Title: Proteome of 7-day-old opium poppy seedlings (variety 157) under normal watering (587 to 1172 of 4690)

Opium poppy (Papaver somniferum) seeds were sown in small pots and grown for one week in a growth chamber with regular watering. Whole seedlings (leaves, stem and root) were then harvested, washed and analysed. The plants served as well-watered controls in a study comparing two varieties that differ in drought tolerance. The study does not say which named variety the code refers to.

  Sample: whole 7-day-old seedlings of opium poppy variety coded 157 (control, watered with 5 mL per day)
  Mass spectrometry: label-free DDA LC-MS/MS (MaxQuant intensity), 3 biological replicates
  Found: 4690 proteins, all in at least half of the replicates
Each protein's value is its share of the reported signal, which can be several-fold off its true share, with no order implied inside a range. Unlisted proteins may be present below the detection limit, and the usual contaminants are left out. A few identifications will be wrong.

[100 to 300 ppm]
C5167_000077 (NTP_transferase domain-containing protein); C5167_000154 (Omp85 domain-containing protein); C5167_000246 (NAD(P)-bd_dom domain-containing protein); C5167_000466 (Ig-like domain-containing protein); C5167_000500 (t-SNARE coiled-coil homology domain-containing protein); C5167_000512 (Beta-galactosidase); C5167_000562 (Glutaredoxin-dependent peroxiredoxin); C5167_000710 (Bulb-type lectin domain-containing protein); C5167_000728 (GST N-terminal domain-containing protein); C5167_000766 (Cation_ATPase_N domain-containing protein); C5167_000928 (Phosphopyruvate hydratase); C5167_001130 (T-complex protein 1 subunit gamma); C5167_001217 (Uncharacterized protein); C5167_001276 (methionine adenosyltransferase); C5167_001302 (Uncharacterized protein); C5167_001331 (Carboxypeptidase); C5167_001351 (K Homology domain-containing protein); C5167_001398 (Peptidylprolyl isomerase); C5167_001504 (Multifunctional fusion protein); C5167_001534 (Inorganic diphosphatase); C5167_001566 (Non-reducing end alpha-L-arabinofuranosidase); C5167_001742 (Eukaryotic translation initiation factor 3 subunit I); C5167_001761 (UMP pyrophosphorylase).
C5167_001792 (Uncharacterized protein); C5167_001794 (S-formylglutathione hydrolase); C5167_001808 (RNA helicase); C5167_001831 (Epimerase domain-containing protein); C5167_001832 (Thioredoxin reductase); C5167_001841 (Magnesium-chelatase subunit ChlD, chloroplastic); C5167_001934 (Tubulin alpha chain); C5167_002012 (Uncharacterized protein); C5167_002024 (Peptidase A1 domain-containing protein); C5167_002033 (Ubiquitinyl hydrolase 1); C5167_002420 (Large ribosomal subunit protein uL6 alpha-beta domain-containing protein); C5167_002581 (Aldo_ket_red domain-containing protein); C5167_002657 (Aldo_ket_red domain-containing protein); C5167_002879 (Uncharacterized protein); C5167_002886 (Histone H2A); C5167_002917 (PsbP domain-containing protein); C5167_003045 (Isocitrate dehydrogenase); C5167_003052 (Small ribosomal subunit protein uS11c); C5167_003133 (60S ribosomal protein L36); C5167_003138 (Omp85 domain-containing protein); C5167_003191 (DHO_dh domain-containing protein); C5167_003468 (Phosphoinositide phospholipase C); C5167_003643 (Pyruvate kinase).
C5167_003685 (Glutaredoxin domain-containing protein); C5167_003713 (ML domain-containing protein); C5167_003733 (Lipocln_cytosolic_FA-bd_dom domain-containing protein); C5167_003840 (OMPdecase); C5167_004603 (Cysteine synthase); C5167_004683 (RmlD_sub_bind domain-containing protein); C5167_004822 (RNA helicase); C5167_004873 (Subtilisin-like protease); C5167_005009 (Lipase_GDSL domain-containing protein); C5167_005057 (Phosphopyruvate hydratase); C5167_005166 (Amine oxidase); C5167_005179 (TPR_REGION domain-containing protein); C5167_005242 (Ribosomal protein S11); C5167_005257 (Peptidyl-prolyl cis-trans isomerase); C5167_005300 (NADH dehydrogenase [ubiquinone] iron-sulfur protein 1, mitochondrial); C5167_005317 (Ribosomal_L16 domain-containing protein); C5167_005594 (T-complex protein 1 subunit zeta); C5167_005639 (3-isopropylmalate dehydrogenase); C5167_005797 (RRM domain-containing protein); C5167_006003 (V-type proton ATPase subunit); C5167_006005 (Uncharacterized protein); C5167_006083 (Succinate dehydrogenase [ubiquinone] iron-sulfur subunit, mitochondrial); C5167_006395 (Nucleotidyl transferase domain-containing protein).
C5167_006466 (Carbonic anhydrase); C5167_006500 (ATP citrate synthase); C5167_006548 (Malate synthase); C5167_006593 (RMMBL domain-containing protein); C5167_006722 (Acyl carrier protein); C5167_006768 (DEK_C domain-containing protein); C5167_006895 (Cytochrome b-c1 complex subunit Rieske, mitochondrial); C5167_006987 (UVR domain-containing protein); C5167_007137 (Uncharacterized protein); C5167_008194 (14_3_3 domain-containing protein); C5167_008259 (PLAT domain-containing protein); C5167_008306 (Inositol-3-phosphate synthase); C5167_008462 (Dirigent protein); C5167_008561 (Alba domain-containing protein); C5167_008594 (Coatomer subunit epsilon); C5167_008756 (ATP phosphoribosyltransferase); C5167_008863 (DNA helicase); C5167_008871 (NAC-A/B domain-containing protein); C5167_009057 (Eukaryotic translation initiation factor 3 subunit D); C5167_009087 (Peptidylprolyl isomerase); C5167_009105 (Tyrosinase copper-binding domain-containing protein); C5167_009148 (Thioredoxin domain-containing protein); C5167_009203 (Usp domain-containing protein).
C5167_009211 (NAD(P)H dehydrogenase (quinone)); C5167_009238 (Uncharacterized protein); C5167_009287 (Isocitrate lyase); C5167_009332 (RRM domain-containing protein); C5167_009455 (Small ubiquitin-related modifier); C5167_009497 (Uncharacterized protein); C5167_009575 (Acetyl-CoA C-acetyltransferase); C5167_009602 (Complex1_49kDa domain-containing protein); C5167_009647 (Enhancer of mRNA-decapping protein 4 WD40 repeat region domain-containing protein); C5167_009649 (Uncharacterized protein); C5167_009901 (Ribosomal_S17_N domain-containing protein); C5167_010017 (AIR synthase); C5167_010103 (RRM domain-containing protein); C5167_010161 (Peroxidase); C5167_010271 (H15 domain-containing protein); C5167_010467 (Beta-adaptin-like protein); C5167_010507 (Glutathione transferase); C5167_010567 (Pyruvate dehydrogenase E1 component subunit alpha); C5167_010593 (Polyadenylate-binding protein); C5167_010704 (Subtilisin-like protease SBT1.7); C5167_010715 (Succinate dehydrogenase [ubiquinone] flavoprotein subunit, mitochondrial); C5167_010762 (NAD(P)-bd_dom domain-containing protein); C5167_011044 (LysM domain-containing protein).
C5167_011069 (HMG box domain-containing protein); C5167_011134 (Thioredoxin reductase); C5167_011163 (Heme-binding protein 2); C5167_011377 (UBC core domain-containing protein); C5167_012120 (Bet_v_1 domain-containing protein); C5167_012332 (Cytochrome c domain-containing protein); C5167_012367 (SEC7 domain-containing protein); C5167_012450 (Protein kinase domain-containing protein); C5167_012499 (S5 DRBM domain-containing protein); C5167_012507 (AAA domain-containing protein); C5167_012542 (NADH-cytochrome b5 reductase); C5167_012624 (Uncharacterized protein); C5167_012647 (Peroxidase); C5167_012718 (AB hydrolase-1 domain-containing protein); C5167_012796 (Photosynthetic NDH subunit of subcomplex B 1, chloroplastic); C5167_013018 (MPN domain-containing protein); C5167_013093 (Nitrate reductase); C5167_013097 (Phytocyanin domain-containing protein); C5167_013150 (GrpE protein homolog); C5167_013198 (Glutathione transferase); C5167_013227 (Citrate synthase); C5167_013303 (Eukaryotic translation initiation factor 3 subunit A); C5167_013317 (3(2),5-bisphosphate nucleotidase).
C5167_013458 (CRAL-TRIO domain-containing protein); C5167_013470 (Branched-chain-amino-acid aminotransferase); C5167_013495 (Proteasome subunit beta); C5167_013519 (Peroxidase); C5167_013796 (CBS domain-containing protein); C5167_014055 (Uncharacterized protein); C5167_014085 (PCI domain-containing protein); C5167_014150 (Histone H2A); C5167_014225 (Pyruvate, phosphate dikinase); C5167_014236 (DUF3700 domain-containing protein); C5167_014292 (Importin subunit alpha); C5167_014328 (PDZ domain-containing protein); C5167_014332 (Superoxide dismutase); C5167_014352 (NAD(P)-bd_dom domain-containing protein); C5167_014599 (Proteasome subunit alpha type); C5167_014863 (Nitrogen regulatory protein P-II homolog); C5167_014983 (Uncharacterized protein); C5167_015020 (Glucose-6-phosphate 1-dehydrogenase); C5167_015027 (Large ribosomal subunit protein uL18c); C5167_015041 (RNA helicase); C5167_015145 (Isopentenyl-diphosphate Delta-isomerase); C5167_015150 (W2 domain-containing protein); C5167_015165 (Uncharacterized protein).
C5167_015231 (Aldo_ket_red domain-containing protein); C5167_015274 (ACT domain-containing protein ACR); C5167_015375 (Clu domain-containing protein); C5167_015404 (Eukaryotic translation initiation factor 4C); C5167_015429 (Thylakoid lumenal 17.4 kDa protein, chloroplastic); C5167_015459 (26S proteasome non-ATPase regulatory subunit 1 homolog); C5167_015482 (ATPase_AAA_core domain-containing protein); C5167_015769 (LRRNT_2 domain-containing protein); C5167_016865 (Zeaxanthin epoxidase, chloroplastic); C5167_016990 (AAA domain-containing protein); C5167_017006 (Iso_dh domain-containing protein); C5167_017015 (HMG box domain-containing protein); C5167_017061 (Protein disulfide-isomerase); C5167_017074 (GTP-binding protein SAR1A); C5167_017076 (Fn3_like domain-containing protein); C5167_017081 (Outer envelope pore protein 16-2, chloroplastic); C5167_017101 (Usp domain-containing protein); C5167_017110 (CP12 domain-containing protein); C5167_017152 (PsbP domain-containing protein); C5167_017240 (Protein translocase subunit SecA); C5167_017309 (Zeta-carotene desaturase); C5167_017338 (Proteasome subunit beta); C5167_017398 (Histone H2A).
C5167_017425 (Glucose-6-phosphate 1-epimerase); C5167_017477 (Methionine S-methyltransferase); C5167_017496 (Arginyl-tRNA synthetase); C5167_017533 (Phospho-2-dehydro-3-deoxyheptonate aldolase); C5167_017537 (J domain-containing protein); C5167_017768 (Peroxidase); C5167_017902 (Stress-response A/B barrel domain-containing protein); C5167_018081 (Chlorophyll a-b binding protein, chloroplastic); C5167_018225 (NADH:ubiquinone oxidoreductase intermediate-associated protein 30 domain-containing protein); C5167_018265 (Uncharacterized protein); C5167_018328 (Methyltransferase type 11 domain-containing protein); C5167_018546 (BED-type domain-containing protein); C5167_018663 (Glutathione transferase); C5167_018757 (Hydroxyphenylpyruvate reductase); C5167_018812 (Aldedh domain-containing protein); C5167_018813 (Peptidase C14 caspase domain-containing protein); C5167_018823 (Phosphoribulokinase/uridine kinase domain-containing protein); C5167_019012 (Ornithine transcarbamylase); C5167_019023 (AAA domain-containing protein); C5167_019062 (Fe2OG dioxygenase domain-containing protein); C5167_019121 (Lipocln_cytosolic_FA-bd_dom domain-containing protein); C5167_019139 (Histone H2A); C5167_019143 (KOW domain-containing protein).
C5167_019148 (Protein-synthesizing GTPase); C5167_019175 (Phytocyanin domain-containing protein); C5167_019243 (Tryptophan synthase); C5167_019263 (60S ribosomal protein L38); C5167_019430 (AMP-binding domain-containing protein); C5167_019526 (Maintenance of Photosystem II under High light 2 C-terminal domain-containing protein); C5167_019560 (Alba domain-containing protein); C5167_019660 (Probable 6-phosphogluconolactonase); C5167_019693 (Aconitase_C domain-containing protein); C5167_020126 (Serine hydroxymethyltransferase); C5167_020383 (Leucyl-tRNA synthetase); C5167_020391 (CS domain-containing protein); C5167_020408 (Dynamin-type G domain-containing protein); C5167_020488 (DUF1731 domain-containing protein); C5167_020625 (Uncharacterized protein); C5167_020720 (40S ribosomal protein S3a); C5167_020838 (Cytochrome c domain-containing protein); C5167_020845 (eRF1_1 domain-containing protein); C5167_020853 (RRM domain-containing protein); C5167_020949 (ATP-dependent Clp protease proteolytic subunit); C5167_020972 (TCTP domain-containing protein); C5167_021134 (Germin-like protein); C5167_021167 (Ferredoxin--NADP reductase, chloroplastic).
C5167_021817 (X8 domain-containing protein); C5167_021964 (AAI domain-containing protein); C5167_021968 (Tubulin/FtsZ GTPase domain-containing protein); C5167_022180 (Proteasome subunit beta); C5167_022201 (Glutaredoxin domain-containing protein); C5167_022252 (Rubredoxin-like domain-containing protein); C5167_022380 (Lipoxygenase); C5167_022489 (Thioredoxin domain-containing protein); C5167_022724 (Biotin carboxyl carrier protein of acetyl-CoA carboxylase); C5167_022761 (Eukaryotic translation initiation factor 3 subunit M); C5167_022901 (Ubiquitin receptor RAD23); C5167_022911 (30S ribosomal protein 3, chloroplastic); C5167_023041 (EF-hand domain-containing protein); C5167_023071 (H15 domain-containing protein); C5167_023112 (FAD-binding FR-type domain-containing protein); C5167_023247 (ATP synthase subunit a, chloroplastic); C5167_023258 (T-complex protein 1 subunit epsilon); C5167_023574 (Glycosyltransferase); C5167_023669 (40S ribosomal protein S12); C5167_023787 (Phytocyanin domain-containing protein); C5167_023796 (MBD domain-containing protein); C5167_024074 (dihydroxy-acid dehydratase); C5167_024115 (Uncharacterized protein).
C5167_024140 (Methyltransferase); C5167_024187 (H15 domain-containing protein); C5167_024245 (LisH domain-containing protein); C5167_024406 (Protein TIC 40, chloroplastic); C5167_024435 (Ferredoxin); C5167_024509 (ATP-dependent Clp protease proteolytic subunit); C5167_024594 (non-specific serine/threonine protein kinase); C5167_024622 (Peptidase A1 domain-containing protein); C5167_024838 (Germin-like protein); C5167_025226 (Bet_v_1 domain-containing protein); C5167_025241 (Extensin domain-containing protein); C5167_025270 (Protein kinase domain-containing protein); C5167_025426 (E1 ubiquitin-activating enzyme); C5167_025735 (Peptidase A1 domain-containing protein); C5167_025817 (V-type proton ATPase subunit H); C5167_025969 (Tyrosinase copper-binding domain-containing protein); C5167_031329 (Protein kinase domain-containing protein); C5167_031468 (RNA helicase); C5167_031568 (Bet v I/Major latex protein domain-containing protein); C5167_031620 (Uncharacterized protein); C5167_031710 (Asparagine--tRNA ligase); C5167_032024 (Aldo_ket_red domain-containing protein); C5167_032031 (Glutamate--cysteine ligase).
C5167_032098 (Large ribosomal subunit protein bL28c); C5167_032131 (Cupin type-1 domain-containing protein); C5167_032343 (Uncharacterized protein); C5167_032394 (Uncharacterized protein); C5167_032413 (Low-density receptor-like protein); C5167_032436 (Aspartate carbamoyltransferase); C5167_032447 (Uncharacterized protein); C5167_032690 (Ribosom_S30AE_C domain-containing protein); C5167_032919 (Rieske domain-containing protein); C5167_033131 (NADH dehydrogenase [ubiquinone] flavoprotein 1, mitochondrial); C5167_033224 (Peptidase A1 domain-containing protein); C5167_033257 (Uncharacterized protein); C5167_033280 (Succinate dehydrogenase subunit 5, mitochondrial); C5167_033321 (UTP--glucose-1-phosphate uridylyltransferase); C5167_033360 (Calmodulin); C5167_033375 (Protein kinase domain-containing protein); C5167_033396 (Dihydrolipoamide acetyltransferase component of pyruvate dehydrogenase complex); C5167_033397 (Protein RETICULATA-RELATED 4, chloroplastic-like); C5167_033415 (Ubiquitin receptor RAD23); C5167_033460 (60S acidic ribosomal protein P1); C5167_033528 (40S ribosomal protein S23); C5167_033564 (Cytochrome b5 heme-binding domain-containing protein); C5167_033625 (RRM domain-containing protein).
C5167_033672 (Lactoylglutathione lyase); C5167_033783 (Expansin); C5167_033978 (Glutathione transferase); C5167_034239 (Uroporphyrinogen decarboxylase); C5167_034271 (Ribosomal protein L11 C-terminal domain-containing protein); C5167_034299 (Glutamine amidotransferase type-2 domain-containing protein); C5167_034450 (Uncharacterized protein); C5167_034566 (Acyl-[acyl-carrier-protein] desaturase); C5167_034589 (Succinate--CoA ligase); C5167_034639 (Glutamine synthetase); C5167_034740 (FeThRed_A domain-containing protein); C5167_034830 (26S proteasome regulatory subunit RPN11); C5167_034844 (MAR-binding filament-like protein 1-1); C5167_035137 (PsbP domain-containing protein); C5167_035140 (Ribosomal_L18e/L15P domain-containing protein); C5167_035155 (RRM domain-containing protein); C5167_035288 (MI domain-containing protein); C5167_035433 (SET domain-containing protein); C5167_035607 (Phosphatase PP2A regulatory subunit A/Splicing factor 3B subunit 1-like HEAT repeat domain-containing protein); C5167_036390 (14_3_3 domain-containing protein); C5167_036421 (Uncharacterized protein); C5167_037113 (40S ribosomal protein S27); C5167_037290 (WPP domain-containing protein).
C5167_037488 (40S ribosomal protein S29); C5167_037602 (Dehydrin); C5167_037923 (T-complex protein 1 subunit eta); C5167_038008 (Laccase); C5167_038163 (SERPIN domain-containing protein); C5167_038195 (Coatomer subunit gamma); C5167_038215 (Glucose-6-phosphate isomerase); C5167_038368 (Pyruvate dehydrogenase E1 component subunit beta); C5167_038569 (Kinesin motor domain-containing protein); C5167_038689 (Ubiquitin-like domain-containing protein); C5167_038731 (60S ribosomal protein L27); C5167_039018 (Ribosomal_S10 domain-containing protein); C5167_039072 (Inositol-1-monophosphatase); C5167_039187 (Dihydrolipoyllysine-residue succinyltransferase); C5167_039302 (Thioredoxin domain-containing protein); C5167_039485 (Probable bifunctional methylthioribulose-1-phosphate dehydratase/enolase-phosphatase E1); C5167_039491 (Uncharacterized protein); C5167_039581 (EF-hand domain-containing protein); C5167_039658 (carotenoid 9,10-dioxygenase); C5167_039660 (Rhodanese domain-containing protein); C5167_040159 (Peptidylprolyl isomerase); C5167_040245 (Photosystem I P700 chlorophyll a apoprotein A1); C5167_040347 (Eukaryotic translation initiation factor 3 subunit H).
C5167_040427 (Fibrillarin); C5167_040517 (AICAR transformylase); C5167_040635 (LRRNT_2 domain-containing protein); C5167_040642 (Thaumatin-like protein); C5167_040684 (DUF538 domain-containing protein); C5167_040859 (Outer envelope pore protein 37, chloroplastic); C5167_040927 (3-deoxy-8-phosphooctulonate synthase); C5167_040970 (Bet v I/Major latex protein domain-containing protein); C5167_040988 (Bet_v_1 domain-containing protein); C5167_041014 (Cytochrome P450); C5167_041037 (Protein-methionine-S-oxide reductase); C5167_041040 (4a-hydroxytetrahydrobiopterin dehydratase); C5167_041076 (Uncharacterized protein); C5167_041102 (Malic enzyme); C5167_041136 (Uncharacterized protein); C5167_041236 (Eukaryotic translation initiation factor 3 subunit E); C5167_041259 (RNA helicase); C5167_042260 (PPDK_N domain-containing protein); C5167_042313 (Uncharacterized protein); C5167_042476 (Eukaryotic translation initiation factor 3 subunit G); C5167_042716 (NTP_transferase domain-containing protein); C5167_042866 (RRM domain-containing protein); C5167_042871 (NmrA domain-containing protein).
C5167_042941 (Protein disulfide-isomerase); C5167_042960 (L-ascorbate oxidase); C5167_042971 (Peptidase A1 domain-containing protein); C5167_043137 (Rhodanese domain-containing protein); C5167_043163 (Coatomer subunit delta); C5167_043203 (Prohibitin); C5167_043205 (Phytocyanin domain-containing protein); C5167_043331 (RRM domain-containing protein); C5167_043727 (Ribosomal protein L29); C5167_043739 (Isocitrate dehydrogenase); C5167_043779 (Uncharacterized protein); C5167_043804 (TOG domain-containing protein); C5167_043824 (Photosystem II reaction center Psb28 protein); C5167_043836 (DLH domain-containing protein); C5167_043848 (RRM domain-containing protein); C5167_043882 (Elongation factor Tu); C5167_043896 (At4g15545-like C-terminal domain-containing protein); C5167_043945 (V-type proton ATPase subunit F); C5167_044010 (mRNA cap-binding protein); C5167_044054 (3-isopropylmalate dehydratase); C5167_044122 (K Homology domain-containing protein); C5167_044145 (Uncharacterized protein); C5167_044176 (Ribosomal_S4 domain-containing protein).
C5167_044243 (AAI domain-containing protein); C5167_044614 (Acetyltransferase component of pyruvate dehydrogenase complex); C5167_045011 (Ribosomal_L14e domain-containing protein); C5167_045147 (40S ribosomal protein S21); C5167_045365 (Trans-cinnamate 4-monooxygenase); C5167_045391 (AAA domain-containing protein); C5167_045592 (Protein groES); C5167_045691 (Polynucleotide phosphorylase 1); C5167_045796 (Annexin); C5167_045916 (Ribosomal_L6e_N domain-containing protein); C5167_045953 (Citrate synthase); C5167_045964 (50S ribosomal protein 5, chloroplastic); C5167_045988 (EF1_GNE domain-containing protein); C5167_046133 (Transcription factor Pur-alpha 1); C5167_046425 (V-type proton ATPase subunit G); C5167_046427 (4-hydroxy-3-methylbut-2-en-1-yl diphosphate synthase (ferredoxin), chloroplastic); C5167_046443 (Glutaminase); C5167_046714 (Uncharacterized protein); C5167_046742 (Osmotin-like protein); C5167_046750 (RRM domain-containing protein); C5167_046773 (Diaminopimelate epimerase); C5167_046781 (Transket_pyr domain-containing protein); C5167_046813 (HMA domain-containing protein).
C5167_046834 (ACT domain-containing protein); C5167_046965 (Uncharacterized protein); C5167_046970 (Str_synth domain-containing protein); C5167_046972 (MBD domain-containing protein); C5167_047058 (PfkB domain-containing protein); C5167_047075 (Proliferating cell nuclear antigen); C5167_047148 (Prolyl-tRNA synthetase); C5167_047174 (30S ribosomal protein S31, chloroplastic); C5167_047262 (AIG1-type G domain-containing protein); C5167_047360 (Phytocyanin domain-containing protein); C5167_047394 (Nucleoid-associated protein); C5167_047536 (Short-chain dehydrogenase/reductase); C5167_047537 (Bet_v_1 domain-containing protein); C5167_047572 (Dynamin-type G domain-containing protein); C5167_047770 (non-specific serine/threonine protein kinase); C5167_048005 (Bulb-type lectin domain-containing protein); C5167_048027 (Tripeptidyl-peptidase II); C5167_048479 (Bet_v_1 domain-containing protein); C5167_048622 (FAS1 domain-containing protein); C5167_048768 (EF-hand domain-containing protein); C5167_048782 (3-phosphoshikimate 1-carboxyvinyltransferase); C5167_048803 (Uncharacterized protein); C5167_048860 (Uncharacterized protein).
C5167_048974 (Dihydrolipoamide acetyltransferase component of pyruvate dehydrogenase complex); C5167_049108 (Alanine--tRNA ligase); C5167_049167 (Prohibitin); C5167_049188 (D-3-phosphoglycerate dehydrogenase); C5167_049264 (Xylose isomerase); C5167_049313 (Rhodanese domain-containing protein); C5167_049318 (DUF4079 domain-containing protein); C5167_049386 (NAC-A/B domain-containing protein); C5167_049607 (Mitochondrial carnitine/acylcarnitine carrier-like protein); C5167_049631 (Eukaryotic translation initiation factor 3 subunit B); C5167_049678 (Glyco_transf_20 domain-containing protein); C5167_049911 (PLAT domain-containing protein); C5167_049934 (KOW domain-containing protein); C5167_049997 (ATP-dependent Clp protease proteolytic subunit); C5167_050044 (PCI domain-containing protein); C5167_050045 (30S ribosomal protein S21, chloroplastic); C5167_050072 (MI domain-containing protein); C5167_050093 (3-oxoacyl-[acyl-carrier-protein] reductase); C5167_050147 (Proteasome subunit beta); C5167_050369 (Glutamate decarboxylase); C5167_050406 (Uncharacterized protein); C5167_050468 (ATP-dependent Clp protease proteolytic subunit); C5167_050501 (RRM domain-containing protein).
C5167_050620 (Armadillo-like repeats domain-containing protein); C5167_050658 (4-hydroxy-4-methyl-2-oxoglutarate aldolase); C5167_050760 (Uncharacterized protein); C5167_050793 (Peroxidase); C5167_050799 (Coatomer subunit beta); C5167_050884 (Kinesin motor domain-containing protein); C5167_051056 (Eukaryotic translation initiation factor 3 subunit L); C5167_051097 (3-hydroxyacyl-CoA dehydrogenase); PURA (Adenylosuccinate synthetase, chloroplastic).

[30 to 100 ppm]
C5167_000738 (GST N-terminal domain-containing protein); C5167_001113 (Bulb-type lectin domain-containing protein); C5167_002276 (Peptidase_M24 domain-containing protein); C5167_002450 (Peptidase M50 domain-containing protein); C5167_002627 (Usp domain-containing protein); C5167_002693 (Sucrose-phosphate phosphatase); C5167_003122 (CR-type domain-containing protein); C5167_003609 (Acetyl-CoA carboxytransferase); C5167_005133 (Thioredoxin domain-containing protein); C5167_005335 (Gnk2-homologous domain-containing protein); C5167_005528 (phosphoethanolamine N-methyltransferase); C5167_005844 (Clp R domain-containing protein); C5167_005994 (Aldedh domain-containing protein); C5167_006698 (Alpha-mannosidase); C5167_006955 (Uncharacterized protein); C5167_008274 (Senescence domain-containing protein); C5167_008304 ((3R)-hydroxymyristoyl-[acyl-carrier-protein] dehydratase).
C5167_008949 (Apoptosis inhibitor 5); C5167_009354 (starch synthase); C5167_009806 (Alcohol dehydrogenase 1); C5167_009850 (ABC transporter C family member 2); C5167_009953 (RNA helicase); C5167_010132 (Uncharacterized protein); C5167_010388 (Uncharacterized protein); C5167_010433 (glycerate dehydrogenase); C5167_010795 (Thioredoxin domain-containing protein); C5167_011473 (HIT domain-containing protein); C5167_011481 (Bet_v_1 domain-containing protein); C5167_012355 (BAG domain-containing protein); C5167_012728 (Purple acid phosphatase); C5167_012742 (Glycerol kinase); C5167_013009 (ABC transporter domain-containing protein); C5167_013414 (Elongation factor 1-gamma); C5167_013902 (Uncharacterized protein).
C5167_014021 (Tubulin domain-containing protein); C5167_014062 (Peptidyl-prolyl cis-trans isomerase); C5167_014201 (Peptide-methionine (R)-S-oxide reductase); C5167_014627 (Uncharacterized protein); C5167_014654 (Alpha-soluble NSF attachment protein); C5167_015401 (CS domain-containing protein); C5167_017382 (Rhodanese domain-containing protein); C5167_017501 (TIP120 domain-containing protein); C5167_017575 (Dihydrolipoamide acetyltransferase component of pyruvate dehydrogenase complex); C5167_017697 (Acetyl-CoA carboxylase); C5167_018221 (Protein ROOT HAIR DEFECTIVE 3 homolog); C5167_018294 (60S ribosomal protein L31); C5167_018511 (Acid phosphatase); C5167_018787 (Ribosomal protein L37); C5167_018878 (CTLH domain-containing protein); C5167_019464 (Seryl-tRNA synthetase); C5167_019495 (Eukaryotic translation initiation factor 3 subunit C).
C5167_020205 (Transmembrane 9 superfamily member); C5167_020515 (Coatomer subunit alpha); C5167_020540 (Uncharacterized protein); C5167_020794 (Mitochondrial Rho GTPase); C5167_022476 (Uncharacterized protein); C5167_022856 (NAD(P)-bd_dom domain-containing protein); C5167_022968 (Anion-transporting ATPase-like domain-containing protein); C5167_023383 (5-oxoprolinase); C5167_023423 (Glutaredoxin domain-containing protein); C5167_023888 (Uncharacterized protein); C5167_025266 (Pyruvate carboxyltransferase domain-containing protein); C5167_025508 (CBM20 domain-containing protein); C5167_025700 (PCI domain-containing protein); C5167_031630 (Uncharacterized protein); C5167_031990 (VDE domain-containing protein); C5167_032125 (Large ribosomal subunit protein uL22c); C5167_032211 (Uncharacterized protein).
C5167_032375 (HABP4_PAI-RBP1 domain-containing protein); C5167_032396 (Protein TRIGALACTOSYLDIACYLGLYCEROL 4, chloroplastic); C5167_032782 (Methanethiol oxidase); C5167_033024 (Peroxidase); C5167_033476 (Phosphopyruvate hydratase); C5167_034028 (Carboxypeptidase); C5167_034166 (NAD(P)-binding domain-containing protein); C5167_034764 (Shikimate dehydrogenase); C5167_034812 (RanBD1 domain-containing protein); C5167_035366 (Alpha-1,4 glucan phosphorylase); C5167_036299 (HTH cro/C1-type domain-containing protein); C5167_036708 (Cytochrome c domain-containing protein); C5167_038069 (Cysteine protease); C5167_038330 (Prolyl-tRNA synthetase); C5167_038348 (Glyceraldehyde-3-phosphate dehydrogenase); C5167_038741 (PsbP domain-containing protein); C5167_039789 (Plasma membrane-associated cation-binding protein 1).
C5167_039928 (40S ribosomal protein S6); C5167_040433 (Glutathione peroxidase); C5167_040640 (Calreticulin); C5167_042431 (bPH_2 domain-containing protein); C5167_042991 (Uncharacterized protein); C5167_043256 (NADPH-protochlorophyllide oxidoreductase); C5167_043491 (Secoisolariciresinol dehydrogenase); C5167_043695 (signal peptidase I); C5167_044011 (Proton gradient regulation 5); C5167_044190 (Mycolic acid cyclopropane synthase); C5167_044505 (Beta-fructofuranosidase); C5167_044917 (Chalcone-flavonone isomerase family protein); C5167_045169 (Pyruvate kinase); C5167_045607 (Serine/threonine-protein phosphatase); C5167_045863 (Tr-type G domain-containing protein); C5167_046112 (FAD-binding FR-type domain-containing protein); C5167_046140 (Uncharacterized protein).
C5167_046588 (L-ascorbate peroxidase); C5167_046790 (CPSF_A domain-containing protein); C5167_046841 (Uncharacterized protein); C5167_047158 (Clathrin light chain); C5167_047506 (Importin N-terminal domain-containing protein); C5167_047703 (UBC core domain-containing protein); C5167_048154 (Pectate lyase); C5167_048453 (Cytochrome b5 heme-binding domain-containing protein); C5167_048549 (C2 domain-containing protein); C5167_049115 (Glutathione peroxidase); C5167_049425 (PEROXIDASE_4 domain-containing protein); C5167_049541 (Uncoupling protein); C5167_049599 (WEB family protein); C5167_049641 (UMP-CMP kinase); C5167_049835 (PKS_ER domain-containing protein).